# HexCer 18:0;O2/26:1

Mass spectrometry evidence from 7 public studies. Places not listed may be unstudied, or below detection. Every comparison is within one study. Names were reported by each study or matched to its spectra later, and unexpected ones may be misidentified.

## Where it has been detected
* blood plasma (Homo sapiens) [2 studies]
* cerebellum (Mus musculus) [2 studies]
* medulla (Mus musculus) [2 studies]
* midbrain (Mus musculus) [2 studies]
* pons (Mus musculus) [2 studies]
* thalamus (Mus musculus) [2 studies]
* liver (Homo sapiens) [1 study]
* urine (Homo sapiens) [1 study]
* superior frontal white matter (Homo sapiens) [1 study]
* superior parietal white matter (Homo sapiens) [1 study]
* RAW264.7 cells (Mus musculus) [1 study]
* hypothalamus (Mus musculus) [1 study]
* basal ganglia (Mus musculus) [1 study]
* liver (Mus musculus) [1 study]
* liver tumor (Mus musculus) [1 study]

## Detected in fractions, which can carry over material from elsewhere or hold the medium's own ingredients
* RAW264.7 cells, nucleus (Mus musculus) [1 study]

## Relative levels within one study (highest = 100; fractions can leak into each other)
* Mus musculus: medulla 100, pons 77, cerebellum 28, thalamus 28, down to hippocampus 2

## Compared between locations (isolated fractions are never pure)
* cerebellum vs cerebral cortex — brain regions of 92-week-old wild-type C57BL/6N mice — 9.3x higher (n=16)